Title: Small molecules identified in fresh tibial bone from human body donors

Cortical bone was drilled from the anterior midshaft tibia of elderly female body donors while the bodies were still fresh. They had been kept at 4 °C for a few days after death and had not yet been placed outdoors to decompose. The bone was powdered and extracted with chloroform–methanol, and the aqueous phase was analysed by hydrophilic-interaction LC-MS, with compounds named by matching fragment spectra to a library.

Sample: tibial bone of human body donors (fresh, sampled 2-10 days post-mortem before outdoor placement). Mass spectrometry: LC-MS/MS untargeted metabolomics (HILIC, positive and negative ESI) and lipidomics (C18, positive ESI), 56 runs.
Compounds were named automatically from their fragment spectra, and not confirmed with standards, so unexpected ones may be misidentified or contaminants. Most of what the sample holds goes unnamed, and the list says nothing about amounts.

Compound,Runs identified in
1-Methylnicotinamide,20/56
Choline,20/56
Tryptophan,20/56
Urocanic acid,20/56
Phenylacetylglutamine,19/56
Nicotinamide,17/56
Agmatine,16/56
N1-Acetylspermidine,16/56
Histamine,15/56
CAR 2:0,14/56
Phenylalanine,13/56
Adenine,12/56
Cytosine,12/56
Methionine sulfoxide,11/56
N-Acetylhistamine,11/56
Pantothenic acid,11/56
4-Guanidinobutanoic acid,10/56
Guanine,10/56
Methionine,9/56
N-Acetylhistidine,6/56
Tyrosine,6/56
N8-Acetylspermidine,5/56
Acetaminophen sulfate,4/56
Gabapentin,4/56
Phenethylamine,3/56

Several compounds come from histidine and polyamine metabolism, including histamine, N-acetylhistamine, N-acetylhistidine, urocanic acid and two acetylated spermidines, alongside nucleobases and nicotinamide derivatives. Acetaminophen sulfate and gabapentin are drugs or drug metabolites and most likely reflect medication taken before death. Even fresh samples had a short post-mortem interval in cold storage, so some breakdown products may already reflect early post-mortem change. The run counts come from replicate aliquots of only four donors, so they do not show how many individuals carried each compound.